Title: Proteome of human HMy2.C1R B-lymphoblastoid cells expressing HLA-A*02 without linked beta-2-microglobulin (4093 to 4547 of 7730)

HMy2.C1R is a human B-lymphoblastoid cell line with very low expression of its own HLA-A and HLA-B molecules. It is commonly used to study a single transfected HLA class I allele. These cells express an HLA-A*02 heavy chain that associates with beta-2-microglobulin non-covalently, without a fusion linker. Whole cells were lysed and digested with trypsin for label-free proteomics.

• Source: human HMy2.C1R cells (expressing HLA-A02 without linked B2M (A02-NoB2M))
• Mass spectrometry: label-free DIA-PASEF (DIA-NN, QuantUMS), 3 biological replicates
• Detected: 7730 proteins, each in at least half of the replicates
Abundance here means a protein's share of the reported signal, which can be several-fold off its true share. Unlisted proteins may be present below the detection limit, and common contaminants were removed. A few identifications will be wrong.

rank	gene	description	abundance (ppm)
4093	VCPIP1	Deubiquitinating protein VCPIP1	32
4094	ABHD6	Monoacylglycerol lipase ABHD6	32
4095	CLPTM1	Putative lipid scramblase CLPTM1	32
4096	BLOC1S2	Biogenesis of lysosome-related organelles complex 1 subunit 2	32
4097	SLAMF6	SLAM family member 6	32
4098	GINS1	DNA replication complex GINS protein PSF1	32
4099	DCP1B	mRNA-decapping enzyme 1B	32
4100	NEDD1	Protein NEDD1	32
4101	C19orf53	Leydig cell tumor 10 kDa protein homolog	32
4102	TRPV2	Transient receptor potential cation channel subfamily V member 2	32
4103	HSPA2	Heat shock-related 70 kDa protein 2	32
4104	NDUFAF7	Protein arginine methyltransferase NDUFAF7, mitochondrial	32
4105	BCL10	B-cell lymphoma/leukemia 10	32
4106	SMYD5	Protein-lysine N-trimethyltransferase SMYD5	32
4107	RECQL5	ATP-dependent DNA helicase Q5	32
4108	RNF40	E3 ubiquitin-protein ligase BRE1B	32
4109	YTHDF3	YTH domain-containing family protein 3	32
4110	ZGPAT	Zinc finger CCCH-type with G patch domain-containing protein	32
4111	BRAT1	Integrator complex assembly factor BRAT1	32
4112	RSL24D1	Probable ribosome biogenesis protein RLP24	32
4113	IGF2R	Cation-independent mannose-6-phosphate receptor	32
4114	PGS1	CDP-diacylglycerol--glycerol-3-phosphate 3-phosphatidyltransferase, mitochondrial	32
4115	RPP25L	Ribonuclease P protein subunit p25-like protein	32
4116	COX15	Heme A synthase COX15	32
4117	ANKRD16	Ankyrin repeat domain-containing protein 16	32
4118	CCDC9	Coiled-coil domain-containing protein 9	32
4119	GSTCD	Glutathione S-transferase C-terminal domain-containing protein	32
4120	ISG20L2	Interferon-stimulated 20 kDa exonuclease-like 2	32
4121	SP140	Nuclear body protein SP140	32
4122	MITD1	MIT domain-containing protein 1	32
4123	LARS2	Leucine--tRNA ligase, mitochondrial	31
4124	FADS2	Acyl-CoA 6-desaturase	31
4125	PACS1	Phosphofurin acidic cluster sorting protein 1	31
4126	INTS2	Integrator complex subunit 2	31
4127	MTMR6	Phosphatidylinositol-3,5-bisphosphate 3-phosphatase MTMR6	31
4128	ACADS	Short-chain specific acyl-CoA dehydrogenase, mitochondrial	31
4129	PCF11	Pre-mRNA cleavage complex 2 protein Pcf11	31
4130	NT5DC2	5'-nucleotidase domain-containing protein 2	31
4131	ATP11B	Phospholipid-transporting ATPase IF	31
4132	RXRB	Retinoic acid receptor RXR-beta	31
4133	APP	Amyloid-beta precursor protein	31
4134	NSMCE1	Non-structural maintenance of chromosomes element 1 homolog	31
4135	GTF2H4	General transcription factor IIH subunit 4	31
4136	MAD1L1	Mitotic spindle assembly checkpoint protein MAD1	31
4137	FUCA2	Plasma alpha-L-fucosidase	31
4138	B4GALT1	Beta-1,4-galactosyltransferase 1	31
4139	RBBP6	E3 ubiquitin-protein ligase RBBP6	31
4140	ZNF346	Zinc finger protein 346	31
4141	CEP85	Centrosomal protein of 85 kDa	31
4142	POLB	DNA polymerase beta	31
4143	OARD1	ADP-ribose glycohydrolase OARD1	31
4144	HLA-DMB	HLA class II histocompatibility antigen, DM beta chain	31
4145	IRGQ	Immunity-related GTPase family Q protein	31
4146	FHL3	Four and a half LIM domains protein 3	31
4147	LBH	Protein LBH	31
4148	TRMT5	tRNA (guanine(37)-N(1))-methyltransferase	31
4149	TTI2	TELO2-interacting protein 2	31
4150	GOLM2	Protein GOLM2	31
4151	ZFPL1	Zinc finger protein-like 1	31
4152	ATAD2B	ATPase family AAA domain-containing protein 2B	31
4153	THEM4	Acyl-coenzyme A thioesterase THEM4	31
4154	ARFGAP2	ADP-ribosylation factor GTPase-activating protein 2	31
4155	UVRAG	UV radiation resistance-associated gene protein	31
4156	GPN3	GPN-loop GTPase 3	31
4157	AIFM2	Ferroptosis suppressor protein 1	31
4158	USF2	Upstream stimulatory factor 2	31
4159	WBP4	WW domain-binding protein 4	31
4160	ATP1A3	Sodium/potassium-transporting ATPase subunit alpha-3	31
4161	HTATIP2	Protein HTATIP2	31
4162	SIRT3	NAD-dependent protein deacetylase sirtuin-3, mitochondrial	31
4163	HIRA	Protein HIRA	31
4164	METTL26	Methyltransferase-like 26	31
4165	OTUD6B	Deubiquitinase OTUD6B	31
4166	IRF2	Interferon regulatory factor 2	31
4167	HMGN4	High mobility group nucleosome-binding domain-containing protein 4	31
4168	ICMT	Protein-S-isoprenylcysteine O-methyltransferase	31
4169	DBR1	Lariat debranching enzyme	31
4170	GIPC1	PDZ domain-containing protein GIPC1	31
4171	CAAP1	Caspase activity and apoptosis inhibitor 1	31
4172	RNF126	E3 ubiquitin-protein ligase RNF126	31
4173	TFDP1	Transcription factor Dp-1	31
4174	ZNF827	Zinc finger protein 827	31
4175	TNKS	Poly [ADP-ribose] polymerase tankyrase-1	31
4176	SLC39A7	Zinc transporter SLC39A7	31
4177	ATP13A3	Polyamine-transporting ATPase 13A3	31
4178	VMP1	Vacuole membrane protein 1	31
4179	REPS1	RalBP1-associated Eps domain-containing protein 1	31
4180	MARCHF5	E3 ubiquitin-protein ligase MARCHF5	31
4181	GK	Glycerol kinase	31
4182	SIT1	Signaling threshold-regulating transmembrane adapter 1	31
4183	MDP1	Magnesium-dependent phosphatase 1	31
4184	NPTN	Neuroplastin	31
4185	FYTTD1	UAP56-interacting factor	31
4186	METAP2	Methionine aminopeptidase 2	31
4187	PHKB	Phosphorylase b kinase regulatory subunit beta	31
4188	ATAD2	ATPase family AAA domain-containing protein 2	31
4189	WDHD1	WD repeat and HMG-box DNA-binding protein 1	31
4190	MAN1A2	Mannosyl-oligosaccharide 1,2-alpha-mannosidase IB	31
4191	PARP2	Poly [ADP-ribose] polymerase 2	31
4192	SUGP1	SURP and G-patch domain-containing protein 1	31
4193	KRI1	Protein KRI1 homolog	30
4194	TMEM263	Transmembrane protein 263	30
4195	SPAG7	Sperm-associated antigen 7	30
4196	NAT1	Arylamine N-acetyltransferase 1	30
4197	NSUN4	5-cytosine rRNA methyltransferase NSUN4	30
4198	NT5C3B	7-methylguanosine phosphate-specific 5'-nucleotidase	30
4199	BTAF1	TATA-binding protein-associated factor 172	30
4200	BLOC1S3	Biogenesis of lysosome-related organelles complex 1 subunit 3	30
4201	F8A1	40-kDa huntingtin-associated protein	30
4202	PEG10	Retrotransposon-derived protein PEG10	30
4203	TWSG1	Twisted gastrulation protein homolog 1	30
4204	RNF181	E3 ubiquitin-protein ligase RNF181	30
4205	RBM38	RNA-binding protein 38	30
4206	AURKB	Aurora kinase B	30
4207	C1orf52	UPF0690 protein C1orf52	30
4208	SHCBP1	SHC SH2 domain-binding protein 1	30
4209	CYB5R4	Cytochrome b5 reductase 4	30
4210	BCKDK	Branched-chain alpha-ketoacid dehydrogenase kinase	30
4211	GMPPB	Mannose-1-phosphate guanylyltransferase catalytic subunit beta	30
4212	WRNIP1	ATPase WRNIP1	30
4213	BAZ2A	Bromodomain adjacent to zinc finger domain protein 2A	30
4214	GHDC	GH3 domain-containing protein	30
4215	BOD1L1	Biorientation of chromosomes in cell division protein 1-like 1	30
4216	N4BP1	NEDD4-binding protein 1	30
4217	GID8	Glucose-induced degradation protein 8 homolog	30
4218	MAP1LC3B2/MAP1LC3B	Microtubule-associated protein 1 light chain 3 beta 2	30
4219	ERICH1	Glutamate-rich protein 1	30
4220	TRAPPC12	Trafficking protein particle complex subunit 12	30
4221	COX20	Cytochrome c oxidase assembly protein COX20, mitochondrial	30
4222	DPCD	Protein DPCD	30
4223	SP110	Sp110 nuclear body protein	30
4224	ENDOD1	Endonuclease domain-containing 1 protein	30
4225	ALG1	Chitobiosyldiphosphodolichol beta-mannosyltransferase	30
4226	NMT2	Glycylpeptide N-tetradecanoyltransferase 2	30
4227	SPAST	Spastin	30
4228	PRNP	Major prion protein	30
4229	MAP3K4	Mitogen-activated protein kinase kinase kinase 4	30
4230	C1orf50	Uncharacterized protein C1orf50	30
4231	CLK3	Dual specificity protein kinase CLK3	30
4232	EOGT	EGF domain-specific O-linked N-acetylglucosamine transferase	30
4233	BRD1	Bromodomain-containing protein 1	30
4234	PPOX	Protoporphyrinogen oxidase	30
4235	CETN3	Centrin-3	30
4236	MNAT1	CDK-activating kinase assembly factor MAT1	30
4237	USP47	Ubiquitin carboxyl-terminal hydrolase 47	30
4238	PALD1	Paladin	30
4239	SLC25A15	Mitochondrial ornithine transporter 1	30
4240	FAM133A	Protein FAM133A	30
4241	NCK2	Cytoplasmic protein NCK2	30
4242	SMAD3	Mothers against decapentaplegic homolog 3	30
4243	HSCB	Iron-sulfur cluster co-chaperone protein HscB	30
4244	ALG8	Dolichyl pyrophosphate Glc1Man9GlcNAc2 alpha-1,3-glucosyltransferase	30
4245	NCAPG2	Condensin-2 complex subunit G2	30
4246	TRAF1	TNF receptor-associated factor 1	30
4247	MSL1	Male-specific lethal 1 homolog	30
4248	UIMC1	BRCA1-A complex subunit RAP80	30
4249	TMOD2	Tropomodulin-2	30
4250	KIF3B	Kinesin-like protein KIF3B	30
4251	TBC1D17	TBC1 domain family member 17	30
4252	WASHC3	WASH complex subunit 3	30
4253	PEX5	Peroxisomal targeting signal 1 receptor	30
4254	MT-ND1	NADH-ubiquinone oxidoreductase chain 1	30
4255	RAB31	Ras-related protein Rab-31	30
4256	ABCC1	Multidrug resistance-associated protein 1	30
4257	DHX40	Probable ATP-dependent RNA helicase DHX40	30
4258	SMIM12	Small integral membrane protein 12	30
4259	NCOR2	Nuclear receptor corepressor 2	30
4260	ATP6V1F	V-type proton ATPase subunit F	30
4261	GTF2E2	Transcription initiation factor IIE subunit beta	30
4262	ALDH4A1	Delta-1-pyrroline-5-carboxylate dehydrogenase, mitochondrial	29
4263	LIN7C	Protein lin-7 homolog C	29
4264	PRUNE1	Exopolyphosphatase PRUNE1	29
4265	MED25	Mediator of RNA polymerase II transcription subunit 25	29
4266	PRKAR2B	cAMP-dependent protein kinase type II-beta regulatory subunit	29
4267	AGAP3	Arf-GAP with GTPase, ANK repeat and PH domain-containing protein 3	29
4268	CACUL1	CDK2-associated and cullin domain-containing protein 1	29
4269	TBCC	Tubulin-specific chaperone C	29
4270	UBA7	Ubiquitin-like modifier-activating enzyme 7	29
4271	PTMS	Parathymosin	29
4272	WDR13	WD repeat-containing protein 13	29
4273	OGFOD1	Prolyl 3-hydroxylase OGFOD1	29
4274	CCNL1	Cyclin-L1	29
4275	MANEA	Glycoprotein endo-alpha-1,2-mannosidase	29
4276	NINJ1	Ninjurin-1	29
4277	MFSD6	Major facilitator superfamily domain-containing protein 6	29
4278	ZNF143	Zinc finger protein 143	29
4279	SGF29	SAGA-associated factor 29	29
4280	TARBP1	tRNA (guanosine(18)-2'-O)-methyltransferase TARBP1	29
4281	ZC3HC1	Zinc finger C3HC-type protein 1	29
4282	FADD	FAS-associated death domain protein	29
4283	HRAS	GTPase HRas	29
4284	EPSTI1	Epithelial-stromal interaction protein 1	29
4285	HMCES	Abasic site processing protein HMCES	29
4286	HMOX1	Heme oxygenase 1	29
4287	BICD2	Protein bicaudal D homolog 2	29
4288	PHC3	Polyhomeotic-like protein 3	29
4289	TSG101	Tumor susceptibility gene 101 protein	29
4290	NHLRC3	NHL repeat-containing protein 3	29
4291	TAF5	Transcription initiation factor TFIID subunit 5	29
4292	MCRIP1	Mapk-regulated corepressor-interacting protein 1	29
4293	NDUFB5	NADH dehydrogenase [ubiquinone] 1 beta subcomplex subunit 5, mitochondrial	29
4294	NEK3	Serine/threonine-protein kinase Nek3	29
4295	FNTA	Protein farnesyltransferase/geranylgeranyltransferase type-1 subunit alpha	29
4296	PRMT6	Protein arginine N-methyltransferase 6	29
4297	CDK17	Cyclin-dependent kinase 17	29
4298	GSK3B	Glycogen synthase kinase-3 beta	29
4299	RBM45	RNA-binding protein 45	29
4300	STARD10	START domain-containing protein 10	29
4301	FTL	Ferritin light chain	29
4302	GLUL	Glutamine synthetase	29
4303	AFG2B	ATPase family gene 2 protein homolog B	29
4304	SAP130	Histone deacetylase complex subunit SAP130	29
4305	TRAM1	Translocating chain-associated membrane protein 1	29
4306	EXOC6	Exocyst complex component 6	29
4307	GLRX	Glutaredoxin-1	29
4308	GCC1	GRIP and coiled-coil domain-containing protein 1	29
4309	ABRACL	Costars family protein ABRACL	29
4310	CCM2	Cerebral cavernous malformations 2 protein	29
4311	CASP4	Caspase-4	29
4312	NFATC2IP	NFATC2-interacting protein	29
4313	AMZ2	Archaemetzincin-2	29
4314	CDCA5	Sororin	29
4315	GRAP2	GRB2-related adapter protein 2	29
4316	MRPS12	Small ribosomal subunit protein uS12m	29
4317	CRADD	Death domain-containing protein CRADD	29
4318	SIK3	Serine/threonine-protein kinase SIK3	29
4319	TOR1AIP2	Torsin-1A-interacting protein 2	29
4320	BORCS7	BLOC-1-related complex subunit 7	29
4321	SEPSECS	O-phosphoseryl-tRNA(Sec) selenium transferase	29
4322	CSTF2T	Cleavage stimulation factor subunit 2 tau variant	29
4323	SUDS3	Sin3 histone deacetylase corepressor complex component SDS3	29
4324	STAG1	Cohesin subunit SA-1	29
4325	SYNRG	Synergin gamma	28
4326	TASOR	Protein TASOR	28
4327	CUX1	Homeobox protein cut-like 1	28
4328	TDP2	Tyrosyl-DNA phosphodiesterase 2	28
4329	UBE4B	Ubiquitin conjugation factor E4 B	28
4330	SLC30A9	Proton-coupled zinc antiporter SLC30A9, mitochondrial	28
4331	MSRA	Mitochondrial peptide methionine sulfoxide reductase	28
4332	IFT74	Intraflagellar transport protein 74 homolog	28
4333	KDM4B	Lysine-specific demethylase 4B	28
4334	GNPAT	Dihydroxyacetone phosphate acyltransferase	28
4335	STX6	Syntaxin-6	28
4336	RAB5IF	GEL complex subunit OPTI	28
4337	PXN	Paxillin	28
4338	NAA35	N-alpha-acetyltransferase 35, NatC auxiliary subunit	28
4339	NUSAP1	Nucleolar and spindle-associated protein 1	28
4340	FXR2	RNA-binding protein FXR2	28
4341	MKKS	Alternative protein MKKS	28
4342	TMEM35B	Transmembrane protein 35B	28
4343	EXOC3	Exocyst complex component 3	28
4344	GNG4	Guanine nucleotide-binding protein G(I)/G(S)/G(O) subunit gamma-4	28
4345	EPHX2	Bifunctional epoxide hydrolase 2	28
4346	YLPM1	YLP motif-containing protein 1	28
4347	TXNDC9	Thioredoxin domain-containing protein 9	28
4348	NAT14	Probable N-acetyltransferase 14	28
4349	GEMIN6	Gem-associated protein 6	28
4350	NEMF	Ribosome quality control complex subunit NEMF	28
4351	HECA	Headcase protein homolog	28
4352	EXOC8	Exocyst complex component 8	28
4353	RTN2	Reticulon-2	28
4354	TAF1	Transcription initiation factor TFIID subunit 1	28
4355	S100A13	Protein S100-A13	28
4356	NUMB	Protein numb homolog	28
4357	ANKHD1	Ankyrin repeat and KH domain-containing protein 1	28
4358	NR2C2	Nuclear receptor subfamily 2 group C member 2	28
4359	C16orf54	Transmembrane protein C16orf54	28
4360	ASCC1	Activating signal cointegrator 1 complex subunit 1	28
4361	SMC1B	Structural maintenance of chromosomes protein 1B	28
4362	TTF2	Transcription termination factor 2	28
4363	HSP90AA4P	Putative heat shock protein HSP 90-alpha A4	28
4364	DMXL1	DmX-like protein 1	28
4365	DNTTIP1	Deoxynucleotidyltransferase terminal-interacting protein 1	28
4366	ULK3	Serine/threonine-protein kinase ULK3	28
4367	IMPA2	Inositol monophosphatase 2	28
4368	SAAL1	Protein SAAL1	28
4369	EZH2	Histone-lysine N-methyltransferase EZH2	28
4370	VMA21	Vacuolar ATPase assembly integral membrane protein VMA21	28
4371	EXOC7	Exocyst complex component 7	28
4372	CGAS	Cyclic GMP-AMP synthase	28
4373	TSC22D4	TSC22 domain family protein 4	28
4374	MIDEAS	Mitotic deacetylase-associated SANT domain protein	28
4375	RELB	Transcription factor RelB	28
4376	PLBD2	Putative phospholipase B-like 2	28
4377	PMS1	PMS1 protein homolog 1	28
4378	RWDD4	RWD domain-containing protein 4	28
4379	GPATCH4	G patch domain-containing protein 4	28
4380	RUBCN	Run domain Beclin-1-interacting and cysteine-rich domain-containing protein	28
4381	CYBRD1	Plasma membrane ascorbate-dependent reductase CYBRD1	28
4382	CBX4	E3 SUMO-protein ligase CBX4	28
4383	MIB1	E3 ubiquitin-protein ligase MIB1	28
4384	GLIPR2	Golgi-associated plant pathogenesis-related protein 1	28
4385	REX1BD	Required for excision 1-B domain-containing protein	28
4386	CENPA	Histone H3-like centromeric protein A	28
4387	C19orf47	Uncharacterized protein C19orf47	28
4388	ZNF24	Zinc finger protein 24	28
4389	ATG16L1	Autophagy-related protein 16-1	28
4390	RRM2B	Ribonucleoside-diphosphate reductase subunit M2 B	28
4391	PRMT3	Protein arginine N-methyltransferase 3	28
4392	SRGN	Serglycin	28
4393	SARM1	NAD(+) hydrolase SARM1	28
4394	SCRN3	Secernin-3	28
4395	RAD17	Cell cycle checkpoint protein RAD17	28
4396	PFKFB3	6-phosphofructo-2-kinase/fructose-2,6-bisphosphatase 3	28
4397	POLR1D	DNA-directed RNA polymerases I and III subunit RPAC2	27
4398	GOLGA7	Golgin subfamily A member 7	27
4399	MED14	Mediator of RNA polymerase II transcription subunit 14	27
4400	CCDC91	Coiled-coil domain-containing protein 91	27
4401	UBE2R2	Ubiquitin-conjugating enzyme E2 R2	27
4402	CHMP7	Charged multivesicular body protein 7	27
4403	USP13	Ubiquitin carboxyl-terminal hydrolase 13	27
4404	SORBS2	Sorbin and SH3 domain-containing protein 2	27
4405	PIGBOS1	Protein PIGBOS1	27
4406	ORC6	Origin recognition complex subunit 6	27
4407	SHPK	Sedoheptulokinase	27
4408	CHFR	E3 ubiquitin-protein ligase CHFR	27
4409	ELP5	Elongator complex protein 5	27
4410	SLC38A1	Sodium-coupled neutral amino acid symporter 1	27
4411	PDK1	[Pyruvate dehydrogenase (acetyl-transferring)] kinase isozyme 1, mitochondrial	27
4412	ELL	RNA polymerase II elongation factor ELL	27
4413	PPP1R21	Protein phosphatase 1 regulatory subunit 21	27
4414	PI4KA	Phosphatidylinositol 4-kinase alpha	27
4415	MIER1	Mesoderm induction early response protein 1	27
4416	FASTKD1	FAST kinase domain-containing protein 1, mitochondrial	27
4417	FPGS	Folylpolyglutamate synthase, mitochondrial	27
4418	PPP4R2	Serine/threonine-protein phosphatase 4 regulatory subunit 2	27
4419	NIBAN3	Protein Niban 3	27
4420	PPP2R5E	Serine/threonine-protein phosphatase 2A 56 kDa regulatory subunit epsilon isoform	27
4421	RMDN1	Regulator of microtubule dynamics protein 1	27
4422	RAB39B	Ras-related protein Rab-39B	27
4423	CD59	CD59 glycoprotein	27
4424	GTF3C2	General transcription factor 3C polypeptide 2	27
4425	SNX8	Sorting nexin-8	27
4426	RCOR3	REST corepressor 3	27
4427	GM2A	Ganglioside GM2 activator	27
4428	LIME1	Lck-interacting transmembrane adapter 1	27
4429	ALG10	Dol-P-Glc:Glc(2)Man(9)GlcNAc(2)-PP-Dol alpha-1,2-glucosyltransferase	27
4430	BCL7C	B-cell CLL/lymphoma 7 protein family member C	27
4431	MICU1	Calcium uptake protein 1, mitochondrial	27
4432	LRCH4	Leucine-rich repeat and calponin homology domain-containing protein 4	27
4433	TRAPPC9	Trafficking protein particle complex subunit 9	27
4434	C2orf49	Ashwin	27
4435	POM121C	Nuclear envelope pore membrane protein POM 121C	27
4436	YJU2	Splicing factor YJU2	27
4437	KIF13B	Kinesin-like protein KIF13B	27
4438	EHBP1L1	EH domain-binding protein 1-like protein 1	27
4439	DENND3	DENN domain-containing protein 3	27
4440	ACOT1	Acyl-coenzyme A thioesterase 1	27
4441	SLC44A1	Choline transporter-like protein 1	27
4442	HERC1	Probable E3 ubiquitin-protein ligase HERC1	27
4443	SHFL	Shiftless antiviral inhibitor of ribosomal frameshifting protein	27
4444	CCDC97	Coiled-coil domain-containing protein 97	27
4445	USF1	Upstream stimulatory factor 1	27
4446	TPM2	Tropomyosin beta chain	27
4447	RPP40	Ribonuclease P protein subunit p40	27
4448	EIF4ENIF1	Eukaryotic translation initiation factor 4E transporter	27
4449	PLA2G15	Lysosomal phospholipase A and acyltransferase	27
4450	CDK8	Cyclin-dependent kinase 8	27
4451	BRD2	Bromodomain-containing protein 2	27
4452	SLC38A5	Sodium-coupled neutral amino acid transporter 5	27
4453	CCR7	C-C chemokine receptor type 7	27
4454	PRRC2B	Protein PRRC2B	27
4455	UBR2	E3 ubiquitin-protein ligase UBR2	27
4456	UBE2C	Ubiquitin-conjugating enzyme E2 C	27
4457	CCNDBP1	Cyclin-D1-binding protein 1	27
4458	TOR1B	Torsin-1B	27
4459	RIMBP2	RIMS-binding protein 2	27
4460	COG8	Conserved oligomeric Golgi complex subunit 8	27
4461	ARIH2	E3 ubiquitin-protein ligase ARIH2	27
4462	PRPF39	Pre-mRNA-processing factor 39	27
4463	RASA4	Ras GTPase-activating protein 4	27
4464	PIK3C2B	Phosphatidylinositol 4-phosphate 3-kinase C2 domain-containing subunit beta	27
4465	RCC1L	RCC1-like G exchanging factor-like protein	27
4466	NSD2	Histone-lysine N-methyltransferase NSD2	27
4467	BRD7	Bromodomain-containing protein 7	27
4468	ARID1B	AT-rich interactive domain-containing protein 1B	27
4469	ACOX1	Peroxisomal acyl-coenzyme A oxidase 1	26
4470	INTS6	Integrator complex subunit 6	26
4471	ING1	Inhibitor of growth protein 1	26
4472	THNSL1	Threonine synthase-like 1	26
4473	VPS26C	Vacuolar protein sorting-associated protein 26C	26
4474	TDP1	Tyrosyl-DNA phosphodiesterase 1	26
4475	MTM1	Myotubularin	26
4476	SMG7	Nonsense-mediated mRNA decay factor SMG7	26
4477	MED8	Mediator of RNA polymerase II transcription subunit 8	26
4478	LGALS9	Galectin-9	26
4479	MAP3K20	Mitogen-activated protein kinase kinase kinase 20	26
4480	ARHGAP9	Rho GTPase-activating protein 9	26
4481	VRK2	Serine/threonine-protein kinase VRK2	26
4482	RP9	Retinitis pigmentosa 9 protein	26
4483	TMEM209	Transmembrane protein 209	26
4484	ZNF106	Zinc finger protein 106	26
4485	HACD2	Very-long-chain (3R)-3-hydroxyacyl-CoA dehydratase 2	26
4486	SRGAP2	SLIT-ROBO Rho GTPase-activating protein 2	26
4487	AURKA	Aurora kinase A	26
4488	VTI1B	Vesicle transport through interaction with t-SNAREs homolog 1B	26
4489	AIDA	Axin interactor, dorsalization-associated protein	26
4490	SLC39A11	Zinc transporter ZIP11	26
4491	POLD4	DNA polymerase delta subunit 4	26
4492	MPP1	55 kDa erythrocyte membrane protein	26
4493	PHF2	Lysine-specific demethylase PHF2	26
4494	CYP51A1	Lanosterol 14-alpha demethylase	26
4495	RGS12	Regulator of G-protein signaling 12	26
4496	MAN2A2	Alpha-mannosidase 2x	26
4497	TRUB2	Pseudouridylate synthase TRUB2, mitochondrial	26
4498	UBE2B	Ubiquitin-conjugating enzyme E2 B	26
4499	NPRL3	GATOR1 complex protein NPRL3	26
4500	CAPN7	Calpain-7	26
4501	CASP9	Caspase-9	26
4502	PARL	Presenilin-associated rhomboid-like protein, mitochondrial	26
4503	NAXD	ATP-dependent (S)-NAD(P)H-hydrate dehydratase	26
4504	GINS4	DNA replication complex GINS protein SLD5	26
4505	INPP4A	Inositol polyphosphate-4-phosphatase type I A	26
4506	MRPL34	Large ribosomal subunit protein bL34m	26
4507	INPP5F	Phosphatidylinositide phosphatase SAC2	26
4508	YIPF6	Protein YIPF6	26
4509	JADE3	Protein Jade-3	26
4510	IQCB1	IQ calmodulin-binding motif-containing protein 1	26
4511	DHX57	Putative ATP-dependent RNA helicase DHX57	26
4512	ZC3H8	Zinc finger CCCH domain-containing protein 8	26
4513	WIZ	Protein Wiz	26
4514	SWAP70	Switch-associated protein 70	26
4515	TIAM2	Rho guanine nucleotide exchange factor TIAM2	26
4516	TRIM56	E3 ubiquitin-protein ligase TRIM56	26
4517	SYF2	Pre-mRNA-splicing factor SYF2	26
4518	NF2	Merlin	26
4519	CPSF4	Cleavage and polyadenylation specificity factor subunit 4	26
4520	P3H1	Prolyl 3-hydroxylase 1	26
4521	F13A1	Coagulation factor XIII A chain	26
4522	QTRT2	Queuine tRNA-ribosyltransferase accessory subunit 2	26
4523	ATP6V0D2	V-type proton ATPase subunit d 2	26
4524	LMBRD2	G-protein coupled receptor-associated protein LMBRD2	26
4525	DCP2	m7GpppN-mRNA hydrolase	26
4526	GSTZ1	Maleylacetoacetate isomerase	26
4527	ZNF593	Zinc finger protein 593	26
4528	DNAJB14	DnaJ homolog subfamily B member 14	26
4529	INTS5	Integrator complex subunit 5	26
4530	MED17	Mediator of RNA polymerase II transcription subunit 17	26
4531	BAIAP2L1	BAR/IMD domain-containing adapter protein 2-like 1	26
4532	HDAC3	Histone deacetylase 3	26
4533	TMEM126B	Complex I assembly factor TMEM126B, mitochondrial	26
4534	GTF3C6	General transcription factor 3C polypeptide 6	26
4535	FAM32A	Protein FAM32A	26
4536	HSD17B7	3-keto-steroid reductase/17-beta-hydroxysteroid dehydrogenase 7	26
4537	MTF2	Metal-response element-binding transcription factor 2	26
4538	KXD1	KxDL motif-containing protein 1	26
4539	BSCL2	Seipin	26
4540	MGME1	Mitochondrial genome maintenance exonuclease 1	26
4541	PARD6B	Partitioning defective 6 homolog beta	26
4542	XPO6	Exportin-6	26
4543	TDG	G/T mismatch-specific thymine DNA glycosylase	26
4544	OMA1	Metalloendopeptidase OMA1, mitochondrial	26
4545	PTK2	Focal adhesion kinase 1	26
4546	TOP3B	DNA topoisomerase 3-beta-1	26
4547	IBA57	Iron-sulfur cluster assembly factor IBA57, mitochondrial	26